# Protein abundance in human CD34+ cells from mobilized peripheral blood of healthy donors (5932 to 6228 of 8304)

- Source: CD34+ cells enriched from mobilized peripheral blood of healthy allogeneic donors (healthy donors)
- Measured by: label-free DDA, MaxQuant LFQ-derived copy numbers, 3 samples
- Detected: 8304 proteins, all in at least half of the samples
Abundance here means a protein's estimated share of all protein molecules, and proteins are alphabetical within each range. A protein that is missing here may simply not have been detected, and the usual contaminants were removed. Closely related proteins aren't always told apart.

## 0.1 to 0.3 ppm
{"symbol": "ABCD1", "protein name": "ATP-binding cassette sub-family D member 1"}
{"symbol": "ACP3", "protein name": "Prostatic acid phosphatase"}
{"symbol": "ACTMAP", "protein name": "Actin maturation protease"}
{"symbol": "ADAP1", "protein name": "Arf-GAP with dual PH domain-containing protein 1"}
{"symbol": "ADGRG1", "protein name": "Adhesion G-protein coupled receptor G1"}
{"symbol": "AGFG2", "protein name": "Arf-GAP domain and FG repeat-containing protein 2"}
{"symbol": "AGGF1", "protein name": "Angiogenic factor with G patch and FHA domains 1"}
{"symbol": "ANAPC10", "protein name": "Anaphase-promoting complex subunit 10"}
{"symbol": "ANGEL2", "protein name": "Protein angel homolog 2"}
{"symbol": "ANKRD17", "protein name": "Ankyrin repeat domain-containing protein 17"}
{"symbol": "ANKRD49", "protein name": "Ankyrin repeat domain-containing protein 49"}
{"symbol": "ANO6", "protein name": "Anoctamin-6"}
{"symbol": "AP4M1", "protein name": "AP-4 complex subunit mu-1"}
{"symbol": "AP5B1", "protein name": "AP-5 complex subunit beta-1"}
{"symbol": "AP5Z1", "protein name": "AP-5 complex subunit zeta-1"}
{"symbol": "APBA1", "protein name": "Amyloid-beta A4 precursor protein-binding family A member 1"}
{"symbol": "APOBEC3A", "protein name": "DNA dC->dU-editing enzyme APOBEC-3A"}
{"symbol": "APP", "protein name": "Amyloid-beta precursor protein"}
{"symbol": "ARHGAP10", "protein name": "Rho GTPase-activating protein 10"}
{"symbol": "ARHGEF40", "protein name": "Rho guanine nucleotide exchange factor 40"}
{"symbol": "ATG9A", "protein name": "Autophagy-related protein 9A"}
{"symbol": "ATRIP", "protein name": "ATR-interacting protein"}
{"symbol": "B3GLCT", "protein name": "Beta-1,3-glucosyltransferase"}
{"symbol": "BACH1", "protein name": "Transcription regulator protein BACH1"}
{"symbol": "BBS1", "protein name": "BBSome complex member BBS1"}
{"symbol": "BCL3", "protein name": "B-cell lymphoma 3 protein"}
{"symbol": "C1orf21", "protein name": "Uncharacterized protein C1orf21"}
{"symbol": "C2orf69", "protein name": "Mitochondrial protein C2orf69"}
{"symbol": "CACHD1", "protein name": "VWFA and cache domain-containing protein 1"}
{"symbol": "CALCOCO1", "protein name": "Calcium-binding and coiled-coil domain-containing protein 1"}
{"symbol": "CALD1", "protein name": "Caldesmon"}
{"symbol": "CARNMT1", "protein name": "Carnosine N-methyltransferase"}
{"symbol": "CAV1", "protein name": "Caveolin-1"}
{"symbol": "CBX4", "protein name": "E3 SUMO-protein ligase CBX4"}
{"symbol": "CC2D1B", "protein name": "Coiled-coil and C2 domain-containing protein 1B"}
{"symbol": "CCDC18", "protein name": "Coiled-coil domain-containing protein 18"}
{"symbol": "CCDC28A", "protein name": "Coiled-coil domain-containing protein 28A"}
{"symbol": "CCDC88C", "protein name": "Protein Daple"}
{"symbol": "CDK4", "protein name": "Cyclin-dependent kinase 4"}
{"symbol": "CEP131", "protein name": "Centrosomal protein of 131 kDa"}
{"symbol": "CEP250", "protein name": "Centrosome-associated protein CEP250"}
{"symbol": "CEP97", "protein name": "Centrosomal protein of 97 kDa"}
{"symbol": "CFAP99", "protein name": "Cilia- and flagella-associated protein 99"}
{"symbol": "CHD8", "protein name": "Chromodomain-helicase-DNA-binding protein 8"}
{"symbol": "CHEK1", "protein name": "Serine/threonine-protein kinase Chk1"}
{"symbol": "CHPF2", "protein name": "Chondroitin sulfate glucuronyltransferase"}
{"symbol": "CHUK", "protein name": "Inhibitor of nuclear factor kappa-B kinase subunit alpha"}
{"symbol": "CLASRP", "protein name": "CLK4-associating serine/arginine rich protein"}
{"symbol": "CLIC6", "protein name": "Chloride intracellular channel protein 6"}
{"symbol": "COBLL1", "protein name": "Cordon-bleu protein-like 1"}
{"symbol": "COX18", "protein name": "Cytochrome c oxidase assembly protein COX18, mitochondrial"}
{"symbol": "CRTC2", "protein name": "CREB-regulated transcription coactivator 2"}
{"symbol": "CTNNA2", "protein name": "Catenin alpha-2"}
{"symbol": "CTTN", "protein name": "Src substrate cortactin"}
{"symbol": "CUEDC2", "protein name": "CUE domain-containing protein 2"}
{"symbol": "CYB561A3", "protein name": "Lysosomal membrane ascorbate-dependent ferrireductase CYB561A3"}
{"symbol": "DACH1", "protein name": "Dachshund homolog 1"}
{"symbol": "DAPK1", "protein name": "Death-associated protein kinase 1"}
{"symbol": "DCUN1D3", "protein name": "DCN1-like protein 3"}
{"symbol": "DENND4B", "protein name": "DENN domain-containing protein 4B"}
{"symbol": "DEPDC5", "protein name": "GATOR1 complex protein DEPDC5"}
{"symbol": "DESI1", "protein name": "Desumoylating isopeptidase 1"}
{"symbol": "DIPK2A", "protein name": "Divergent protein kinase domain 2A"}
{"symbol": "DIS3L", "protein name": "DIS3-like exonuclease 1"}
{"symbol": "DNAJC30", "protein name": "DnaJ homolog subfamily C member 30, mitochondrial"}
{"symbol": "DNMBP", "protein name": "Dynamin-binding protein"}
{"symbol": "DOP1B", "protein name": "Protein DOP1B"}
{"symbol": "DTWD1", "protein name": "tRNA-uridine aminocarboxypropyltransferase 1"}
{"symbol": "DTX3", "protein name": "Probable E3 ubiquitin-protein ligase DTX3"}
{"symbol": "DUS2", "protein name": "tRNA-dihydrouridine(20) synthase [NAD(P)+]-like"}
{"symbol": "E2F3", "protein name": "Transcription factor E2F3"}
{"symbol": "E2F5", "protein name": "Transcription factor E2F5"}
{"symbol": "ECE1", "protein name": "Endothelin-converting enzyme 1"}
{"symbol": "EDEM3", "protein name": "ER degradation-enhancing alpha-mannosidase-like protein 3"}
{"symbol": "EEIG2", "protein name": "EEIG family member 2"}
{"symbol": "EFR3A", "protein name": "Protein EFR3 homolog A"}
{"symbol": "EMB", "protein name": "Embigin"}
{"symbol": "EOGT", "protein name": "EGF domain-specific O-linked N-acetylglucosamine transferase"}
{"symbol": "EP300", "protein name": "Histone acetyltransferase p300"}
{"symbol": "ERF", "protein name": "ETS domain-containing transcription factor ERF"}
{"symbol": "EXTL2", "protein name": "Exostosin-like 2"}
{"symbol": "FADS2", "protein name": "Acyl-CoA 6-desaturase"}
{"symbol": "FAM234A", "protein name": "Protein FAM234A"}
{"symbol": "FAM8A1", "protein name": "Protein FAM8A1"}
{"symbol": "FBP2", "protein name": "Fructose-1,6-bisphosphatase isozyme 2"}
{"symbol": "FBXL6", "protein name": "F-box/LRR-repeat protein 6"}
{"symbol": "FBXO38", "protein name": "F-box only protein 38"}
{"symbol": "FBXW11", "protein name": "F-box/WD repeat-containing protein 11"}
{"symbol": "FCSK", "protein name": "L-fucose kinase"}
{"symbol": "FERMT1", "protein name": "Fermitin family homolog 1"}
{"symbol": "FERRY3", "protein name": "Ferry endosomal RAB5 effector complex subunit 3"}
{"symbol": "FGD2", "protein name": "FYVE, RhoGEF and PH domain-containing protein 2"}
{"symbol": "FGGY", "protein name": "FGGY carbohydrate kinase domain-containing protein"}
{"symbol": "FIBIN", "protein name": "Fin bud initiation factor homolog"}
{"symbol": "FIRRM", "protein name": "FIGNL1-interacting regulator of recombination and mitosis"}
{"symbol": "FIZ1", "protein name": "Flt3-interacting zinc finger protein 1"}
{"symbol": "FOXO3", "protein name": "Forkhead box protein O3"}
{"symbol": "GAPDHS", "protein name": "Glyceraldehyde-3-phosphate dehydrogenase, testis-specific"}
{"symbol": "GCC2", "protein name": "GRIP and coiled-coil domain-containing protein 2"}
{"symbol": "GNAL", "protein name": "Guanine nucleotide-binding protein G(olf) subunit alpha"}
{"symbol": "GRB10", "protein name": "Growth factor receptor-bound protein 10"}
{"symbol": "GRK5", "protein name": "G protein-coupled receptor kinase 5"}
{"symbol": "HACD2", "protein name": "Very-long-chain (3R)-3-hydroxyacyl-CoA dehydratase 2"}
{"symbol": "HAUS3", "protein name": "HAUS augmin-like complex subunit 3"}
{"symbol": "HEATR6", "protein name": "HEAT repeat-containing protein 6"}
{"symbol": "HECTD1", "protein name": "E3 ubiquitin-protein ligase HECTD1"}
{"symbol": "HPS5", "protein name": "BLOC-2 complex member HPS5"}
{"symbol": "HSPBAP1", "protein name": "HSPB1-associated protein 1"}
{"symbol": "HYCC1", "protein name": "Hyccin"}
{"symbol": "ICA1", "protein name": "Islet cell autoantigen 1"}
{"symbol": "IFIT2", "protein name": "Interferon-induced protein with tetratricopeptide repeats 2"}
{"symbol": "IFRD2", "protein name": "Interferon-related developmental regulator 2"}
{"symbol": "IKBKE", "protein name": "Inhibitor of nuclear factor kappa-B kinase subunit epsilon"}
{"symbol": "IL3RA", "protein name": "Interleukin-3 receptor subunit alpha"}
{"symbol": "ING2", "protein name": "Inhibitor of growth protein 2"}
{"symbol": "ING4", "protein name": "Inhibitor of growth protein 4"}
{"symbol": "INO80", "protein name": "Chromatin-remodeling ATPase INO80"}
{"symbol": "IRAK1", "protein name": "Interleukin-1 receptor-associated kinase 1"}
{"symbol": "ITM2C", "protein name": "Integral membrane protein 2C"}
{"symbol": "JADE2", "protein name": "E3 ubiquitin-protein ligase Jade-2"}
{"symbol": "JCHAIN", "protein name": "Immunoglobulin J chain"}
{"symbol": "KAT14", "protein name": "Cysteine-rich protein 2-binding protein"}
{"symbol": "KBTBD4", "protein name": "Kelch repeat and BTB domain-containing protein 4"}
{"symbol": "KDM1B", "protein name": "Lysine-specific histone demethylase 2"}
{"symbol": "KDM2B", "protein name": "Lysine-specific demethylase 2B"}
{"symbol": "KDM3A", "protein name": "Lysine-specific demethylase 3A"}
{"symbol": "KIF13A", "protein name": "Kinesin-like protein KIF13A"}
{"symbol": "KLHDC4", "protein name": "Kelch domain-containing protein 4"}
{"symbol": "KLHL36", "protein name": "Kelch-like protein 36"}
{"symbol": "KNOP1", "protein name": "Lysine-rich nucleolar protein 1"}
{"symbol": "L3MBTL2", "protein name": "Lethal(3)malignant brain tumor-like protein 2"}
{"symbol": "LDLRAP1", "protein name": "Low density lipoprotein receptor adapter protein 1"}
{"symbol": "LENG9", "protein name": "Leukocyte receptor cluster member 9"}
{"symbol": "LILRB2", "protein name": "Leukocyte immunoglobulin-like receptor subfamily B member 2"}
{"symbol": "LIMK2", "protein name": "LIM domain kinase 2"}
{"symbol": "LPIN1", "protein name": "Phosphatidate phosphatase LPIN1"}
{"symbol": "LRATD2", "protein name": "Protein LRATD2"}
{"symbol": "LRIF1", "protein name": "Ligand-dependent nuclear receptor-interacting factor 1"}
{"symbol": "LRRC8A", "protein name": "Volume-regulated anion channel subunit LRRC8A"}
{"symbol": "MAD2L1BP", "protein name": "MAD2L1-binding protein"}
{"symbol": "MADD", "protein name": "MAP kinase-activating death domain protein"}
{"symbol": "MAP2K5", "protein name": "Dual specificity mitogen-activated protein kinase kinase 5"}
{"symbol": "MAP3K5", "protein name": "Mitogen-activated protein kinase kinase kinase 5"}
{"symbol": "MAP4K5", "protein name": "Mitogen-activated protein kinase kinase kinase kinase 5"}
{"symbol": "MAPDA", "protein name": "N6-Methyl-AMP deaminase"}
{"symbol": "MCUR1", "protein name": "Mitochondrial calcium uniporter regulator 1"}
{"symbol": "MED25", "protein name": "Mediator of RNA polymerase II transcription subunit 25"}
{"symbol": "MED31", "protein name": "Mediator of RNA polymerase II transcription subunit 31"}
{"symbol": "METAP1D", "protein name": "Methionine aminopeptidase 1D, mitochondrial"}
{"symbol": "METTL15", "protein name": "12S rRNA N(4)-cytidine methyltransferase METTL15"}
{"symbol": "MGAT3", "protein name": "Beta-1,4-mannosyl-glycoprotein 4-beta-N-acetylglucosaminyltransferase"}
{"symbol": "MITD1", "protein name": "MIT domain-containing protein 1"}
{"symbol": "MMGT1", "protein name": "ER membrane protein complex subunit 5"}
{"symbol": "MON1B", "protein name": "Vacuolar fusion protein MON1 homolog B"}
{"symbol": "MPP3", "protein name": "MAGUK p55 subfamily member 3"}
{"symbol": "MPZL1", "protein name": "Myelin protein zero-like protein 1"}
{"symbol": "MSTO1", "protein name": "Protein misato homolog 1"}
{"symbol": "MTX3", "protein name": "Metaxin-3"}
{"symbol": "MUTYH", "protein name": "Adenine DNA glycosylase"}
{"symbol": "MYL4", "protein name": "Myosin light chain 4"}
{"symbol": "NAB1", "protein name": "NGFI-A-binding protein 1"}
{"symbol": "NACC2", "protein name": "Nucleus accumbens-associated protein 2"}
{"symbol": "NCOA1", "protein name": "Nuclear receptor coactivator 1"}
{"symbol": "NCOA3", "protein name": "Nuclear receptor coactivator 3"}
{"symbol": "NEK1", "protein name": "Serine/threonine-protein kinase Nek1"}
{"symbol": "NEMP1", "protein name": "Nuclear envelope integral membrane protein 1"}
{"symbol": "NFATC3", "protein name": "Nuclear factor of activated T-cells, cytoplasmic 3"}
{"symbol": "NFX1", "protein name": "Transcriptional repressor NF-X1"}
{"symbol": "NIN", "protein name": "Ninein"}
{"symbol": "NLRP2", "protein name": "NACHT, LRR and PYD domains-containing protein 2"}
{"symbol": "NSRP1", "protein name": "Nuclear speckle splicing regulatory protein 1"}
{"symbol": "NUDT12", "protein name": "NAD-capped RNA hydrolase NUDT12"}
{"symbol": "OTOF", "protein name": "Otoferlin"}
{"symbol": "P2RX1", "protein name": "P2X purinoceptor 1"}
{"symbol": "PAG1", "protein name": "Phosphoprotein associated with glycosphingolipid-enriched microdomains 1"}
{"symbol": "PAGR1", "protein name": "PAXIP1-associated glutamate-rich protein 1"}
{"symbol": "PALD1", "protein name": "Paladin"}
{"symbol": "PASK", "protein name": "PAS domain-containing serine/threonine-protein kinase"}
{"symbol": "PBX3", "protein name": "Pre-B-cell leukemia transcription factor 3"}
{"symbol": "PDSS2", "protein name": "All trans-polyprenyl-diphosphate synthase PDSS2"}
{"symbol": "PGGHG", "protein name": "Protein-glucosylgalactosylhydroxylysine glucosidase"}
{"symbol": "PHACTR2", "protein name": "Phosphatase and actin regulator 2"}
{"symbol": "PHAF1", "protein name": "Phagosome assembly factor 1"}
{"symbol": "PIAS4", "protein name": "E3 SUMO-protein ligase PIAS4"}
{"symbol": "PIGG", "protein name": "GPI ethanolamine phosphate transferase 2, catalytic subunit"}
{"symbol": "PIKFYVE", "protein name": "1-phosphatidylinositol 3-phosphate 5-kinase"}
{"symbol": "PLAGL2", "protein name": "Zinc finger protein PLAGL2"}
{"symbol": "PLOD2", "protein name": "Procollagen-lysine,2-oxoglutarate 5-dioxygenase 2"}
{"symbol": "PNPLA2", "protein name": "Patatin-like phospholipase domain-containing protein 2"}
{"symbol": "PNPLA4", "protein name": "Patatin-like phospholipase domain-containing protein 4"}
{"symbol": "POFUT2", "protein name": "GDP-fucose protein O-fucosyltransferase 2"}
{"symbol": "POT1", "protein name": "Protection of telomeres protein 1"}
{"symbol": "PPP3CC", "protein name": "Serine/threonine-protein phosphatase 2B catalytic subunit gamma isoform"}
{"symbol": "PRDM1", "protein name": "PR domain zinc finger protein 1"}
{"symbol": "PRKACG", "protein name": "cAMP-dependent protein kinase catalytic subunit gamma"}
{"symbol": "PTK2", "protein name": "Focal adhesion kinase 1"}
{"symbol": "PTPRJ", "protein name": "Receptor-type tyrosine-protein phosphatase eta"}
{"symbol": "PUS7L", "protein name": "Pseudouridylate synthase PUS7L"}
{"symbol": "PYGO2", "protein name": "Pygopus homolog 2"}
{"symbol": "RAB2B", "protein name": "Ras-related protein Rab-2B"}
{"symbol": "RAD51D", "protein name": "DNA repair protein RAD51 homolog 4"}
{"symbol": "RALGPS2", "protein name": "Ras-specific guanine nucleotide-releasing factor RalGPS2"}
{"symbol": "RBFOX2", "protein name": "RNA binding protein fox-1 homolog 2"}
{"symbol": "RBM23", "protein name": "Probable RNA-binding protein 23"}
{"symbol": "RFX2", "protein name": "DNA-binding protein RFX2"}
{"symbol": "RFX7", "protein name": "DNA-binding protein RFX7"}
{"symbol": "RGL2", "protein name": "Ral guanine nucleotide dissociation stimulator-like 2"}
{"symbol": "RGPD3", "protein name": "RanBP2-like and GRIP domain-containing protein 3"}
{"symbol": "RINT1", "protein name": "RAD50-interacting protein 1"}
{"symbol": "RLIG1", "protein name": "RNA ligase 1"}
{"symbol": "RMDN2", "protein name": "Regulator of microtubule dynamics protein 2"}
{"symbol": "RNF123", "protein name": "E3 ubiquitin-protein ligase RNF123"}
{"symbol": "RNF25", "protein name": "E3 ubiquitin-protein ligase RNF25"}
{"symbol": "RPS6KB2", "protein name": "Ribosomal protein S6 kinase beta-2"}
{"symbol": "RRM2", "protein name": "Ribonucleoside-diphosphate reductase subunit M2"}
{"symbol": "RTTN", "protein name": "Rotatin"}
{"symbol": "S1PR4", "protein name": "Sphingosine 1-phosphate receptor 4"}
{"symbol": "SDCCAG8", "protein name": "Serologically defined colon cancer antigen 8"}
{"symbol": "SERINC3", "protein name": "Serine incorporator 3"}
{"symbol": "SESN1", "protein name": "Sestrin-1"}
{"symbol": "SETD2", "protein name": "Histone-lysine N-methyltransferase SETD2"}
{"symbol": "SETD7", "protein name": "Histone-lysine N-methyltransferase SETD7"}
{"symbol": "SLBP", "protein name": "Histone RNA hairpin-binding protein"}
{"symbol": "SLC12A4", "protein name": "Solute carrier family 12 member 4"}
{"symbol": "SLC25A25", "protein name": "Mitochondrial adenyl nucleotide antiporter SLC25A25"}
{"symbol": "SLC25A26", "protein name": "Mitochondrial S-adenosylmethionine carrier protein"}
{"symbol": "SLC30A6", "protein name": "Zinc transporter 6"}
{"symbol": "SLC66A2", "protein name": "Solute carrier family 66 member 2"}
{"symbol": "SLC9A7", "protein name": "Sodium/hydrogen exchanger 7"}
{"symbol": "SMDT1", "protein name": "Essential MCU regulator, mitochondrial"}
{"symbol": "SMPDL3B", "protein name": "Acid sphingomyelinase-like phosphodiesterase 3b"}
{"symbol": "SOS1", "protein name": "Son of sevenless homolog 1"}
{"symbol": "SPDEF", "protein name": "SAM pointed domain-containing Ets transcription factor"}
{"symbol": "SPINK5", "protein name": "Serine protease inhibitor Kazal-type 5"}
{"symbol": "SPNS3", "protein name": "Protein spinster homolog 3"}
{"symbol": "SPRYD3", "protein name": "SPRY domain-containing protein 3"}
{"symbol": "SPRYD7", "protein name": "SPRY domain-containing protein 7"}
{"symbol": "SSBP4", "protein name": "Single-stranded DNA-binding protein 4"}
{"symbol": "STK32C", "protein name": "Serine/threonine-protein kinase 32C"}
{"symbol": "STK33", "protein name": "Serine/threonine-protein kinase 33"}
{"symbol": "STON2", "protein name": "Stonin-2"}
{"symbol": "TDRD3", "protein name": "Tudor domain-containing protein 3"}
{"symbol": "TEX30", "protein name": "Testis-expressed protein 30"}
{"symbol": "TFAP4", "protein name": "Transcription factor AP-4"}
{"symbol": "TFDP1", "protein name": "Transcription factor Dp-1"}
{"symbol": "TGFB1I1", "protein name": "Transforming growth factor beta-1-induced transcript 1 protein"}
{"symbol": "TGM2", "protein name": "Protein-glutamine gamma-glutamyltransferase 2"}
{"symbol": "THAP4", "protein name": "Peroxynitrite isomerase THAP4"}
{"symbol": "TMBIM6", "protein name": "Bax inhibitor 1"}
{"symbol": "TMEM147", "protein name": "BOS complex subunit TMEM147"}
{"symbol": "TMEM231", "protein name": "Transmembrane protein 231"}
{"symbol": "TMEM245", "protein name": "Transmembrane protein 245"}
{"symbol": "TMEM259", "protein name": "Membralin"}
{"symbol": "TMEM26", "protein name": "Transmembrane protein 26"}
{"symbol": "TMEM50A", "protein name": "Transmembrane protein 50A"}
{"symbol": "TMEM50B", "protein name": "Transmembrane protein 50B"}
{"symbol": "TMEM9B", "protein name": "Transmembrane protein 9B"}
{"symbol": "TMPPE", "protein name": "Transmembrane protein with metallophosphoesterase domain"}
{"symbol": "TNRC6B", "protein name": "Trinucleotide repeat-containing gene 6B protein"}
{"symbol": "TOM1L2", "protein name": "TOM1-like protein 2"}
{"symbol": "TOP3A", "protein name": "DNA topoisomerase 3-alpha"}
{"symbol": "TOR3A", "protein name": "Torsin-3A"}
{"symbol": "TRAF3", "protein name": "TNF receptor-associated factor 3"}
{"symbol": "TRAPPC10", "protein name": "Trafficking protein particle complex subunit 10"}
{"symbol": "TRIOBP", "protein name": "TRIO and F-actin-binding protein"}
{"symbol": "TRIP10", "protein name": "Cdc42-interacting protein 4"}
{"symbol": "TTF2", "protein name": "Transcription termination factor 2"}
{"symbol": "TTI1", "protein name": "TELO2-interacting protein 1 homolog"}
{"symbol": "TUT4", "protein name": "Terminal uridylyltransferase 4"}
{"symbol": "TWSG1", "protein name": "Twisted gastrulation protein homolog 1"}
{"symbol": "UBR2", "protein name": "E3 ubiquitin-protein ligase UBR2"}
{"symbol": "UCK1", "protein name": "Uridine-cytidine kinase 1"}
{"symbol": "ULK3", "protein name": "Serine/threonine-protein kinase ULK3"}
{"symbol": "USP16", "protein name": "Ubiquitin carboxyl-terminal hydrolase 16"}
{"symbol": "USP28", "protein name": "Ubiquitin carboxyl-terminal hydrolase 28"}
{"symbol": "UVRAG", "protein name": "UV radiation resistance-associated gene protein"}
{"symbol": "VMAC", "protein name": "Vimentin-type intermediate filament-associated coiled-coil protein"}
{"symbol": "VPS37C", "protein name": "Vacuolar protein sorting-associated protein 37C"}
{"symbol": "WASHC2C", "protein name": "WASH complex subunit 2C"}
{"symbol": "WDFY2", "protein name": "WD repeat and FYVE domain-containing protein 2"}
{"symbol": "WRN", "protein name": "Bifunctional 3'-5' exonuclease/ATP-dependent helicase WRN"}
{"symbol": "ZBTB11", "protein name": "Zinc finger and BTB domain-containing protein 11"}
{"symbol": "ZC2HC1A", "protein name": "Zinc finger C2HC domain-containing protein 1A"}
{"symbol": "ZER1", "protein name": "Protein zer-1 homolog"}
{"symbol": "ZFAND3", "protein name": "AN1-type zinc finger protein 3"}
{"symbol": "ZFC3H1", "protein name": "Zinc finger C3H1 domain-containing protein"}
{"symbol": "ZFP36", "protein name": "mRNA decay activator protein ZFP36"}
{"symbol": "ZNF316", "protein name": "Zinc finger protein 316"}
{"symbol": "ZNF418", "protein name": "Zinc finger protein 418"}
{"symbol": "ZNF451", "protein name": "E3 SUMO-protein ligase ZNF451"}
{"symbol": "ZNF524", "protein name": "Zinc finger protein 524"}
{"symbol": "ZNF586", "protein name": "Zinc finger protein 586"}
{"symbol": "ZNF592", "protein name": "Zinc finger protein 592"}
{"symbol": "ZNF644", "protein name": "Zinc finger protein 644"}
{"symbol": "ZNF688", "protein name": "Zinc finger protein 688"}
{"symbol": "ZSCAN26", "protein name": "Zinc finger and SCAN domain-containing protein 26"}
{"symbol": "ZZZ3", "protein name": "ZZ-type zinc finger-containing protein 3"}